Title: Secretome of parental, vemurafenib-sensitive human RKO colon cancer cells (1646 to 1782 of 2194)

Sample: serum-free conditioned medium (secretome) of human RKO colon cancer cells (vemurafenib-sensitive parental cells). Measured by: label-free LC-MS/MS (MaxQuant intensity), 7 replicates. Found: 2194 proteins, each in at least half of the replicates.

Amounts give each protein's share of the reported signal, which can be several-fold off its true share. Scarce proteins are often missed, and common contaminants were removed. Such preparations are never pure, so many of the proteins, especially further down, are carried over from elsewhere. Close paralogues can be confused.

{"Gene": "RPRD1B", "Protein": "Regulation of nuclear pre-mRNA domain-containing protein 1B", "Abundance (ppm)": 13, "Seen in": "6/7", "Usual location": "nucleus"}
{"Gene": "PAK2", "Protein": "Serine/threonine-protein kinase PAK 2", "Abundance (ppm)": 13, "Seen in": "7/7", "Usual location": "cytoplasm and nucleus"}
{"Gene": "PACS1", "Protein": "Phosphofurin acidic cluster sorting protein 1", "Abundance (ppm)": 13, "Seen in": "6/7", "Usual location": "Golgi"}
{"Gene": "TSPAN4", "Protein": "Tetraspanin-4", "Abundance (ppm)": 13, "Seen in": "5/7", "Usual location": "cell membrane"}
{"Gene": "NUP93", "Protein": "Nuclear pore complex protein Nup93", "Abundance (ppm)": 13, "Seen in": "7/7", "Usual location": "nucleus and nuclear pore complex"}
{"Gene": "ABCF2", "Protein": "ATP-binding cassette sub-family F member 2", "Abundance (ppm)": 13, "Seen in": "6/7", "Usual location": ""}
{"Gene": "RBBP9", "Protein": "Serine hydrolase RBBP9", "Abundance (ppm)": 13, "Seen in": "6/7", "Usual location": ""}
{"Gene": "PPM1A", "Protein": "Protein phosphatase 1A", "Abundance (ppm)": 13, "Seen in": "7/7", "Usual location": "nucleus and cytoplasm"}
{"Gene": "CPSF6", "Protein": "Cleavage and polyadenylation specificity factor subunit 6", "Abundance (ppm)": 13, "Seen in": "7/7", "Usual location": "nucleus and nucleoplasm"}
{"Gene": "ASF1A", "Protein": "Histone chaperone ASF1A", "Abundance (ppm)": 13, "Seen in": "7/7", "Usual location": "nucleus and chromosome"}
{"Gene": "RPL17", "Protein": "Large ribosomal subunit protein uL22", "Abundance (ppm)": 13, "Seen in": "7/7", "Usual location": "cytoplasm"}
{"Gene": "DNAAF10", "Protein": "Dynein axonemal assembly factor 10", "Abundance (ppm)": 13, "Seen in": "6/7", "Usual location": "dynein axonemal particle"}
{"Gene": "CLPB", "Protein": "Mitochondrial disaggregase", "Abundance (ppm)": 13, "Seen in": "7/7", "Usual location": "mitochondrion"}
{"Gene": "STXBP3", "Protein": "Syntaxin-binding protein 3", "Abundance (ppm)": 13, "Seen in": "6/7", "Usual location": "cytoplasm and cytosol"}
{"Gene": "SPRYD4", "Protein": "SPRY domain-containing protein 4", "Abundance (ppm)": 13, "Seen in": "7/7", "Usual location": ""}
{"Gene": "CNN3", "Protein": "Calponin-3", "Abundance (ppm)": 13, "Seen in": "7/7", "Usual location": ""}
{"Gene": "MVB12B", "Protein": "Multivesicular body subunit 12B", "Abundance (ppm)": 13, "Seen in": "7/7", "Usual location": "endosome and late endosome membrane"}
{"Gene": "HCFC1", "Protein": "Host cell factor 1", "Abundance (ppm)": 13, "Seen in": "6/7", "Usual location": "cytoplasm and nucleus"}
{"Gene": "GIT1", "Protein": "ARF GTPase-activating protein GIT1", "Abundance (ppm)": 13, "Seen in": "6/7", "Usual location": "cytoplasm and synapse"}
{"Gene": "LYPLA1", "Protein": "Acyl-protein thioesterase 1", "Abundance (ppm)": 13, "Seen in": "6/7", "Usual location": "cytoplasm and cell membrane"}
{"Gene": "SCAF4", "Protein": "SR-related and CTD-associated factor 4", "Abundance (ppm)": 13, "Seen in": "7/7", "Usual location": "nucleus"}
{"Gene": "TRMT1", "Protein": "tRNA (guanine(26)-N(2))-dimethyltransferase", "Abundance (ppm)": 13, "Seen in": "6/7", "Usual location": "mitochondrion and nucleus"}
{"Gene": "TENM3", "Protein": "Teneurin-3", "Abundance (ppm)": 13, "Seen in": "4/7", "Usual location": "cell membrane and cell projection"}
{"Gene": "WDR6", "Protein": "tRNA (34-2'-O)-methyltransferase regulator WDR6", "Abundance (ppm)": 13, "Seen in": "4/7", "Usual location": "cytoplasm"}
{"Gene": "JPT1", "Protein": "Jupiter microtubule associated homolog 1", "Abundance (ppm)": 13, "Seen in": "5/7", "Usual location": "nucleus and cytoplasm"}
{"Gene": "TCEAL3/TCEAL6/TCEAL5", "Protein": "Transcription elongation factor A protein-like 3", "Abundance (ppm)": 13, "Seen in": "7/7", "Usual location": "nucleus"}
{"Gene": "PPIL4", "Protein": "Peptidyl-prolyl cis-trans isomerase-like 4", "Abundance (ppm)": 13, "Seen in": "6/7", "Usual location": "nucleus"}
{"Gene": "CHD4", "Protein": "Chromodomain-helicase-DNA-binding protein 4", "Abundance (ppm)": 13, "Seen in": "7/7", "Usual location": "nucleus and cytoplasm"}
{"Gene": "TXLNG", "Protein": "Gamma-taxilin", "Abundance (ppm)": 12, "Seen in": "7/7", "Usual location": "nucleus and cytoplasm"}
{"Gene": "MICB", "Protein": "MHC class I polypeptide-related sequence B", "Abundance (ppm)": 12, "Seen in": "6/7", "Usual location": "cell membrane"}
{"Gene": "NRAS/KRAS/HRAS", "Protein": "GTPase NRas", "Abundance (ppm)": 12, "Seen in": "6/7", "Usual location": "cell membrane and Golgi"}
{"Gene": "PGGT1B", "Protein": "Geranylgeranyl transferase type-1 subunit beta", "Abundance (ppm)": 12, "Seen in": "6/7", "Usual location": ""}
{"Gene": "SNX1", "Protein": "Sorting nexin-1", "Abundance (ppm)": 12, "Seen in": "6/7", "Usual location": "endosome membrane and Golgi"}
{"Gene": "KPNA1", "Protein": "Importin subunit alpha-5", "Abundance (ppm)": 12, "Seen in": "7/7", "Usual location": "cytoplasm and nucleus"}
{"Gene": "DBI", "Protein": "Acyl-CoA-binding protein", "Abundance (ppm)": 12, "Seen in": "6/7", "Usual location": "endoplasmic reticulum and Golgi"}
{"Gene": "RBM12", "Protein": "RNA-binding protein 12", "Abundance (ppm)": 12, "Seen in": "6/7", "Usual location": "nucleus"}
{"Gene": "HLA-C", "Protein": "HLA class I histocompatibility antigen, C alpha chain", "Abundance (ppm)": 12, "Seen in": "6/7", "Usual location": "cell membrane and endoplasmic reticulum"}
{"Gene": "C2", "Protein": "Complement C2", "Abundance (ppm)": 12, "Seen in": "5/7", "Usual location": "secreted and cell surface"}
{"Gene": "ICOSLG", "Protein": "ICOS ligand", "Abundance (ppm)": 12, "Seen in": "7/7", "Usual location": "cell membrane"}
{"Gene": "NPEPL1", "Protein": "Probable aminopeptidase NPEPL1", "Abundance (ppm)": 12, "Seen in": "7/7", "Usual location": ""}
{"Gene": "AP2S1", "Protein": "AP-2 complex subunit sigma", "Abundance (ppm)": 12, "Seen in": "7/7", "Usual location": "cell membrane and membrane"}
{"Gene": "ANKFY1", "Protein": "Rabankyrin-5", "Abundance (ppm)": 12, "Seen in": "7/7", "Usual location": "cytoplasm and endosome membrane"}
{"Gene": "MRI1", "Protein": "Methylthioribose-1-phosphate isomerase", "Abundance (ppm)": 12, "Seen in": "6/7", "Usual location": "nucleus and cytoplasm"}
{"Gene": "AIMP2", "Protein": "Aminoacyl tRNA synthase complex-interacting multifunctional protein 2", "Abundance (ppm)": 12, "Seen in": "6/7", "Usual location": "cytoplasm and cytosol"}
{"Gene": "NUDT19", "Protein": "Acyl-coenzyme A diphosphatase NUDT19", "Abundance (ppm)": 12, "Seen in": "6/7", "Usual location": "peroxisome"}
{"Gene": "HMGN3", "Protein": "High mobility group nucleosome-binding domain-containing protein 3", "Abundance (ppm)": 12, "Seen in": "7/7", "Usual location": "nucleus"}
{"Gene": "SLC39A14", "Protein": "Metal cation symporter ZIP14", "Abundance (ppm)": 12, "Seen in": "6/7", "Usual location": "cell membrane and apical cell membrane"}
{"Gene": "HMGCS1", "Protein": "Hydroxymethylglutaryl-CoA synthase, cytoplasmic", "Abundance (ppm)": 12, "Seen in": "6/7", "Usual location": "cytoplasm"}
{"Gene": "GTF2I", "Protein": "General transcription factor II-I", "Abundance (ppm)": 12, "Seen in": "6/7", "Usual location": "cytoplasm and nucleus"}
{"Gene": "ATP6V1H", "Protein": "V-type proton ATPase subunit H", "Abundance (ppm)": 12, "Seen in": "6/7", "Usual location": "cytoplasmic vesicle and clathrin-coated vesicle membrane"}
{"Gene": "POLR2A", "Protein": "DNA-directed RNA polymerase II subunit RPB1", "Abundance (ppm)": 12, "Seen in": "4/7", "Usual location": "nucleus and cytoplasm"}
{"Gene": "AP3B1", "Protein": "AP-3 complex subunit beta-1", "Abundance (ppm)": 12, "Seen in": "7/7", "Usual location": "cytoplasmic vesicle and clathrin-coated vesicle membrane"}
{"Gene": "ILKAP", "Protein": "Integrin-linked kinase-associated serine/threonine phosphatase 2C", "Abundance (ppm)": 12, "Seen in": "6/7", "Usual location": "cytoplasm"}
{"Gene": "SETD7", "Protein": "Histone-lysine N-methyltransferase SETD7", "Abundance (ppm)": 12, "Seen in": "7/7", "Usual location": "nucleus and chromosome"}
{"Gene": "GMPR", "Protein": "GMP reductase 1", "Abundance (ppm)": 12, "Seen in": "7/7", "Usual location": ""}
{"Gene": "PRPSAP2", "Protein": "Phosphoribosyl pyrophosphate synthase-associated protein 2", "Abundance (ppm)": 12, "Seen in": "6/7", "Usual location": ""}
{"Gene": "VPS28", "Protein": "Vacuolar protein sorting-associated protein 28 homolog", "Abundance (ppm)": 12, "Seen in": "5/7", "Usual location": "cell membrane and late endosome membrane"}
{"Gene": "DR1", "Protein": "Protein Dr1", "Abundance (ppm)": 12, "Seen in": "7/7", "Usual location": "nucleus"}
{"Gene": "CCDC124", "Protein": "Coiled-coil domain-containing protein 124", "Abundance (ppm)": 12, "Seen in": "6/7", "Usual location": "cytoplasm and cytoskeleton"}
{"Gene": "LMAN1", "Protein": "Protein ERGIC-53", "Abundance (ppm)": 12, "Seen in": "6/7", "Usual location": "endoplasmic reticulum and Golgi"}
{"Gene": "XPO4", "Protein": "Exportin-4", "Abundance (ppm)": 12, "Seen in": "5/7", "Usual location": "cytoplasm and nucleus"}
{"Gene": "NISCH", "Protein": "Nischarin", "Abundance (ppm)": 11, "Seen in": "6/7", "Usual location": "cell membrane and cytoplasm"}
{"Gene": "UBE2Z", "Protein": "Ubiquitin-conjugating enzyme E2 Z", "Abundance (ppm)": 11, "Seen in": "6/7", "Usual location": "cytoplasm and nucleus"}
{"Gene": "YTHDF3/YTHDF1", "Protein": "YTH domain-containing family protein 3", "Abundance (ppm)": 11, "Seen in": "7/7", "Usual location": "cytoplasm and cytosol"}
{"Gene": "ACYP1", "Protein": "Acylphosphatase-1", "Abundance (ppm)": 11, "Seen in": "6/7", "Usual location": ""}
{"Gene": "CLTB", "Protein": "Clathrin light chain B", "Abundance (ppm)": 11, "Seen in": "5/7", "Usual location": "cytoplasmic vesicle membrane and membrane"}
{"Gene": "TRAF2", "Protein": "TNF receptor-associated factor 2", "Abundance (ppm)": 11, "Seen in": "7/7", "Usual location": "cytoplasm"}
{"Gene": "C11orf68", "Protein": "UPF0696 protein C11orf68", "Abundance (ppm)": 11, "Seen in": "7/7", "Usual location": ""}
{"Gene": "AKR7A2", "Protein": "Aflatoxin B1 aldehyde reductase member 2", "Abundance (ppm)": 11, "Seen in": "6/7", "Usual location": "mitochondrion and Golgi"}
{"Gene": "LYZ", "Protein": "Lysozyme C", "Abundance (ppm)": 11, "Seen in": "6/7", "Usual location": "secreted"}
{"Gene": "LXN", "Protein": "Latexin", "Abundance (ppm)": 11, "Seen in": "6/7", "Usual location": "cytoplasm"}
{"Gene": "SEPTIN8", "Protein": "Septin-8", "Abundance (ppm)": 11, "Seen in": "7/7", "Usual location": "cytoplasm and cytoskeleton"}
{"Gene": "MERTK", "Protein": "Tyrosine-protein kinase Mer", "Abundance (ppm)": 11, "Seen in": "7/7", "Usual location": "cell membrane"}
{"Gene": "GIPC1", "Protein": "PDZ domain-containing protein GIPC1", "Abundance (ppm)": 11, "Seen in": "7/7", "Usual location": "cytoplasm and membrane"}
{"Gene": "MLEC", "Protein": "Malectin", "Abundance (ppm)": 11, "Seen in": "6/7", "Usual location": "endoplasmic reticulum"}
{"Gene": "SLC38A1", "Protein": "Sodium-coupled neutral amino acid symporter 1", "Abundance (ppm)": 11, "Seen in": "6/7", "Usual location": "cell membrane"}
{"Gene": "RPL8", "Protein": "Large ribosomal subunit protein uL2", "Abundance (ppm)": 11, "Seen in": "7/7", "Usual location": "cytoplasm"}
{"Gene": "ACTR1B", "Protein": "Beta-centractin", "Abundance (ppm)": 11, "Seen in": "6/7", "Usual location": "cytoplasm and cytoskeleton"}
{"Gene": "CDK7", "Protein": "Cyclin-dependent kinase 7", "Abundance (ppm)": 11, "Seen in": "7/7", "Usual location": "nucleus and cytoplasm"}
{"Gene": "PAFAH1B3", "Protein": "Platelet-activating factor acetylhydrolase IB subunit alpha1", "Abundance (ppm)": 11, "Seen in": "6/7", "Usual location": "cytoplasm"}
{"Gene": "ATP1B1", "Protein": "Sodium/potassium-transporting ATPase subunit beta-1", "Abundance (ppm)": 11, "Seen in": "6/7", "Usual location": "cell membrane and apical cell membrane"}
{"Gene": "CRYZL1", "Protein": "Quinone oxidoreductase-like protein 1", "Abundance (ppm)": 11, "Seen in": "7/7", "Usual location": "early endosome"}
{"Gene": "HNRNPUL1", "Protein": "Heterogeneous nuclear ribonucleoprotein U-like protein 1", "Abundance (ppm)": 11, "Seen in": "6/7", "Usual location": "nucleus"}
{"Gene": "BCL2L13", "Protein": "Bcl-2-like protein 13", "Abundance (ppm)": 11, "Seen in": "7/7", "Usual location": "mitochondrion and nucleus"}
{"Gene": "EGFL7", "Protein": "Epidermal growth factor-like protein 7", "Abundance (ppm)": 11, "Seen in": "7/7", "Usual location": "secreted and extracellular space"}
{"Gene": "IARS2", "Protein": "Isoleucine--tRNA ligase, mitochondrial", "Abundance (ppm)": 11, "Seen in": "7/7", "Usual location": "mitochondrion"}
{"Gene": "SRP9", "Protein": "Signal recognition particle 9 kDa protein", "Abundance (ppm)": 11, "Seen in": "7/7", "Usual location": "cytoplasm"}
{"Gene": "BAX", "Protein": "Apoptosis regulator BAX", "Abundance (ppm)": 11, "Seen in": "6/7", "Usual location": "mitochondrion and cytoplasm"}
{"Gene": "COPS7A", "Protein": "COP9 signalosome complex subunit 7a", "Abundance (ppm)": 11, "Seen in": "7/7", "Usual location": "cytoplasm and nucleus"}
{"Gene": "RPL18A", "Protein": "Large ribosomal subunit protein eL20", "Abundance (ppm)": 11, "Seen in": "6/7", "Usual location": "cytoplasm"}
{"Gene": "CTNNBL1", "Protein": "Beta-catenin-like protein 1", "Abundance (ppm)": 11, "Seen in": "6/7", "Usual location": "nucleus and cytoplasm"}
{"Gene": "A2ML1", "Protein": "Alpha-2-macroglobulin-like protein 1", "Abundance (ppm)": 11, "Seen in": "5/7", "Usual location": "secreted"}
{"Gene": "KYAT1", "Protein": "Kynurenine--oxoglutarate transaminase 1", "Abundance (ppm)": 11, "Seen in": "7/7", "Usual location": "cytoplasm and cytosol"}
{"Gene": "TRIP6", "Protein": "Thyroid receptor-interacting protein 6", "Abundance (ppm)": 11, "Seen in": "5/7", "Usual location": "cytoplasm and cytoskeleton"}
{"Gene": "S100A14", "Protein": "Protein S100-A14", "Abundance (ppm)": 11, "Seen in": "4/7", "Usual location": "cytoplasm"}
{"Gene": "RPL14", "Protein": "Large ribosomal subunit protein eL14", "Abundance (ppm)": 11, "Seen in": "7/7", "Usual location": "cytoplasm"}
{"Gene": "RPS9", "Protein": "Small ribosomal subunit protein uS4", "Abundance (ppm)": 10, "Seen in": "7/7", "Usual location": "cytoplasm and nucleus"}
{"Gene": "OSGEP", "Protein": "tRNA N6-adenosine threonylcarbamoyltransferase", "Abundance (ppm)": 10, "Seen in": "6/7", "Usual location": "cytoplasm and nucleus"}
{"Gene": "STX4", "Protein": "Syntaxin-4", "Abundance (ppm)": 10, "Seen in": "4/7", "Usual location": "cell membrane and cell projection"}
{"Gene": "PFKL", "Protein": "ATP-dependent 6-phosphofructokinase, liver type", "Abundance (ppm)": 10, "Seen in": "6/7", "Usual location": "cytoplasm"}
{"Gene": "IWS1", "Protein": "Protein IWS1 homolog", "Abundance (ppm)": 10, "Seen in": "7/7", "Usual location": "nucleus"}
{"Gene": "ADA", "Protein": "Adenosine deaminase", "Abundance (ppm)": 10, "Seen in": "5/7", "Usual location": "cell membrane and cell junction"}
{"Gene": "NUP50", "Protein": "Nuclear pore complex protein Nup50", "Abundance (ppm)": 10, "Seen in": "6/7", "Usual location": "nucleus and nuclear pore complex"}
{"Gene": "RPUSD2", "Protein": "Pseudouridylate synthase RPUSD2", "Abundance (ppm)": 10, "Seen in": "6/7", "Usual location": ""}
{"Gene": "PDGFA", "Protein": "Platelet-derived growth factor subunit A", "Abundance (ppm)": 10, "Seen in": "7/7", "Usual location": "secreted"}
{"Gene": "PCDHB2", "Protein": "Protocadherin beta-2", "Abundance (ppm)": 10, "Seen in": "6/7", "Usual location": "cell membrane"}
{"Gene": "HIP1R", "Protein": "Huntingtin-interacting protein 1-related protein", "Abundance (ppm)": 10, "Seen in": "7/7", "Usual location": "cytoplasm and perinuclear region"}
{"Gene": "NANP", "Protein": "N-acylneuraminate-9-phosphatase", "Abundance (ppm)": 10, "Seen in": "7/7", "Usual location": ""}
{"Gene": "HDAC9", "Protein": "Histone deacetylase 9", "Abundance (ppm)": 10, "Seen in": "4/7", "Usual location": "nucleus"}
{"Gene": "NEDD8", "Protein": "Ubiquitin-like protein NEDD8", "Abundance (ppm)": 10, "Seen in": "6/7", "Usual location": "nucleus"}
{"Gene": "PPP1R12A", "Protein": "Protein phosphatase 1 regulatory subunit 12A", "Abundance (ppm)": 10, "Seen in": "7/7", "Usual location": "cytoplasm and cytoskeleton"}
{"Gene": "IPO11", "Protein": "Importin-11", "Abundance (ppm)": 10, "Seen in": "7/7", "Usual location": "cytoplasm and nucleus"}
{"Gene": "PSMG3", "Protein": "Proteasome assembly chaperone 3", "Abundance (ppm)": 10, "Seen in": "7/7", "Usual location": ""}
{"Gene": "COPZ1", "Protein": "Coatomer subunit zeta-1", "Abundance (ppm)": 10, "Seen in": "6/7", "Usual location": "cytoplasm and Golgi"}
{"Gene": "AIP", "Protein": "AH receptor-interacting protein", "Abundance (ppm)": 10, "Seen in": "7/7", "Usual location": "cytoplasm"}
{"Gene": "DCXR", "Protein": "L-xylulose reductase", "Abundance (ppm)": 10, "Seen in": "7/7", "Usual location": "membrane"}
{"Gene": "MCTS1", "Protein": "Malignant T-cell-amplified sequence 1", "Abundance (ppm)": 10, "Seen in": "6/7", "Usual location": "cytoplasm"}
{"Gene": "HMBS", "Protein": "Porphobilinogen deaminase", "Abundance (ppm)": 10, "Seen in": "5/7", "Usual location": "cytoplasm and cytosol"}
{"Gene": "PCDHGB1", "Protein": "Protocadherin gamma-B1", "Abundance (ppm)": 10, "Seen in": "7/7", "Usual location": "cell membrane"}
{"Gene": "CASP6", "Protein": "Caspase-6", "Abundance (ppm)": 10, "Seen in": "7/7", "Usual location": "cytoplasm and nucleus"}
{"Gene": "SYAP1", "Protein": "Synapse-associated protein 1", "Abundance (ppm)": 9.9, "Seen in": "6/7", "Usual location": "cytoplasm and perinuclear region"}
{"Gene": "TPMT", "Protein": "Thiopurine S-methyltransferase", "Abundance (ppm)": 9.8, "Seen in": "7/7", "Usual location": "cytoplasm"}
{"Gene": "DLST", "Protein": "Dihydrolipoyllysine-residue succinyltransferase component of 2-oxoglutarate dehydrogenase complex, mitochondrial", "Abundance (ppm)": 9.8, "Seen in": "6/7", "Usual location": "mitochondrion and nucleus"}
{"Gene": "OGFR", "Protein": "Opioid growth factor receptor", "Abundance (ppm)": 9.8, "Seen in": "6/7", "Usual location": "cytoplasm and nucleus"}
{"Gene": "WBP2", "Protein": "WW domain-binding protein 2", "Abundance (ppm)": 9.7, "Seen in": "6/7", "Usual location": "cytoplasm and nucleus"}
{"Gene": "SRSF6/SRSF4", "Protein": "Serine/arginine-rich splicing factor 6", "Abundance (ppm)": 9.7, "Seen in": "7/7", "Usual location": "nucleus"}
{"Gene": "BPHL", "Protein": "Serine hydrolase BPHL", "Abundance (ppm)": 9.7, "Seen in": "7/7", "Usual location": "mitochondrion"}
{"Gene": "METAP1", "Protein": "Methionine aminopeptidase 1", "Abundance (ppm)": 9.7, "Seen in": "6/7", "Usual location": "cytoplasm"}
{"Gene": "TGFBR3", "Protein": "Transforming growth factor beta receptor type 3", "Abundance (ppm)": 9.7, "Seen in": "5/7", "Usual location": "cell membrane and secreted"}
{"Gene": "ELP2", "Protein": "Elongator complex protein 2", "Abundance (ppm)": 9.6, "Seen in": "6/7", "Usual location": "cytoplasm and nucleus"}
{"Gene": "IMPDH1", "Protein": "Inosine-5'-monophosphate dehydrogenase 1", "Abundance (ppm)": 9.6, "Seen in": "7/7", "Usual location": "cytoplasm and nucleus"}
{"Gene": "RTCA", "Protein": "RNA 3'-terminal phosphate cyclase", "Abundance (ppm)": 9.5, "Seen in": "7/7", "Usual location": "nucleus and nucleoplasm"}
{"Gene": "PDE6D", "Protein": "Retinal rod rhodopsin-sensitive cGMP 3',5'-cyclic phosphodiesterase subunit delta", "Abundance (ppm)": 9.4, "Seen in": "4/7", "Usual location": "cytoplasm and cytosol"}
{"Gene": "DRAP1", "Protein": "Dr1-associated corepressor", "Abundance (ppm)": 9.4, "Seen in": "7/7", "Usual location": "nucleus"}
{"Gene": "PDIA5", "Protein": "Protein disulfide-isomerase A5", "Abundance (ppm)": 9.4, "Seen in": "4/7", "Usual location": "endoplasmic reticulum"}
{"Gene": "ADRM1", "Protein": "Proteasomal ubiquitin receptor ADRM1", "Abundance (ppm)": 9.4, "Seen in": "7/7", "Usual location": "cytoplasm and nucleus"}
{"Gene": "CD276", "Protein": "CD276 antigen", "Abundance (ppm)": 9.4, "Seen in": "5/7", "Usual location": "membrane"}